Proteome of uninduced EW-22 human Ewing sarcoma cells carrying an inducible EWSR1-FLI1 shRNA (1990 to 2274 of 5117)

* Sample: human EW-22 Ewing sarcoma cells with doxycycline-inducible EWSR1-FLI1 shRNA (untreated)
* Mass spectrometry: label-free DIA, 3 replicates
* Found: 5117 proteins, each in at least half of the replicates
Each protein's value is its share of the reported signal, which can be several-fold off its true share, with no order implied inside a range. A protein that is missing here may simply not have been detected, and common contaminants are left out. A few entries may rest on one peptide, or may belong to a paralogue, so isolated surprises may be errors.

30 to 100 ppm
* ABCB11
* ABCF3
* ABHD10
* ACAD9
* ADAM10
* ADNP
* AHNAK2
* AIP
* AKAP8
* ALDH5A1
* AMER2
* ANKRA2
* ANO6
* ANPEP
* APPL1
* ARFGAP1
* ARHGEF12
* ARMCX3
* ARMT1
* ASMTL
* ASS1
* ATP5MK
* ATP5PD
* ATP6V1G1
* ATP6V1H
* BANF1
* BCAM
* BCAS3
* BCL11B
* BMS1
* BPI
* BROX
* CA1
* CBR3
* CCDC22
* CCNY
* CD276
* CDK2
* CENPF
* CFDP1
* CGN
* CHCHD1
* CNPY2
* COPS5
* COPS6
* CRNKL1
* CRYAB
* CTBP2
* CTNNBL1
* CTR9
* CXADR
* DDAH1
* DDX19A
* DDX50
* DERPC
* DHX36
* DHX38
* DIABLO
* DLG1
* DNAJA3
* DNAJC13
* DNAJC3
* DNTTIP2
* DOCK10
* DPP9
* EEA1
* EFHD2
* EIF2AK2
* EIF2B1
* EIF3K
* EPB41L1
* EPS15
* ERF
* ERGIC1
* ERI3
* FAM120A
* FANCI
* FBXO22
* FHL1
* FOXK1
* FTO
* FXN
* GCLM
* GEMIN4
* GIT2
* GMDS
* GMPPB
* GMPR2
* GNE
* GNL2
* GOLGA2
* GPD2
* GTF2B
* GTF3C3
* HEATR5B
* HGS
* HIBCH
* HINT1
* HMGCL
* HSDL1
* IDH3G
* IFT88
* IGSF8
* ILKAP
* ILVBL
* INTS3
* ISLR
* ITGA7
* ITGAV
* ITGB6
* ITSN1
* JPT2
* KHDRBS3
* KIF4A
* KLC2
* LAMP2
* LCP1
* LGALS9
* LIG1
* LIMCH1
* LIN7C
* LRRC41
* LSM14A
* LTV1
* MACROD1
* MAP1S
* MAP4K4
* MAPK3
* MAST4
* MBOAT7
* MCCC2
* MED4
* MFGE8
* MRC2
* MRPL10
* MRPL15
* MRPL2
* MRPL23
* MRPL24
* MRPL33
* MRPL9
* MRPS5
* MRPS9
* MTIF2
* MTR
* MTX1
* MYDGF
* MYL6
* NAA10
* NADK2
* NAPRT
* NDRG3
* NDUFB10
* NDUFB4
* NDUFB5
* NECAP2
* NECTIN2
* NF1
* NIFK
* NKRF
* NME4
* NUDT2
* NUF2
* NUP54
* NUP88
* OCIAD1
* OLFML3
* ORC3
* OSBP2
* OXCT1
* PARN
* PBRM1
* PCNT
* PDPR
* PDYN
* PEF1
* PFDN4
* PI4KA
* PICALM
* PLCB3
* PLEKHO2
* POFUT1
* POLD1
* POLDIP2
* POLR2E
* PPAT
* PPFIBP1
* PPID
* PPIG
* PPIH
* PPP1R10
* PPP6C
* PPRC1
* PRIM2
* PRPS2
* PRPSAP2
* PRRC1
* PTCD3
* PTK2B
* PUM1
* PYM1
* QDPR
* QPRT
* RAB11A
* RAB3GAP1
* RAP1GDS1
* RASGRP4
* RAVER1
* RBM15
* RBM34
* RBM4
* RCN3
* RFC3
* RHEB
* RIF1
* RIOK2
* RNF20
* RNF40
* RPA3
* RPS26
* RPS28
* RSF1
* SCAF4
* SCYL1
* SEH1L
* SEPHS1
* SERPINB6
* SF3B6
* SH3GLB2
* SHROOM3
* SLC25A13
* SNRPB
* SNRPB2
* SNRPF
* SNX12
* SORL1
* SOS1
* SPEN
* SRPRA
* STAT6
* STT3B
* SUCLG2
* SUPV3L1
* SYMPK
* SZT2
* TBC1D13
* TBCE
* TBR1
* TCAF1
* TFAM
* TFIP11
* THOC6
* TIAL1
* TIPARP
* TM9SF2
* TM9SF3
* TM9SF4
* TMEM33
* TMOD3
* TNKS1BP1
* TOE1
* TRAPPC13
* TRIP11
* TRMT112
* TRMT1L
* TRNT1
* TSG101
* TUT7
* UBLCP1
* UBQLN2
* UBR5
* UBXN4
* UBXN6
* UFC1
* USP47
* UTP14A
* VPS4A
* WDR12
* WDR45
* WDR5
* YTHDF3
* ZC3H14
* ZCCHC3
* ZNF131
* ZNF512